Title: Dmel\CG2608 LD19544p, Drosophila melanogaster [Q9VIL2]

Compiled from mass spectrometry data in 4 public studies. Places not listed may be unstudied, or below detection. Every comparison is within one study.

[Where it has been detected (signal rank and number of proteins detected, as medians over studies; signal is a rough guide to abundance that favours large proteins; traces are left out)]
larva: rank 2000 of 5000 (1 study)
prepupa: rank 3000 of 6900 (1 study)
S2R+ cells: rank 2700 of 4200 (1 study)
head: rank 3700 of 5800 (2 studies, 3000 to 4300)

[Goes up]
Drosophila S2R+ cells | Fl(2)d knockdown vs lacZ control knockdown | 1.6x (n=4)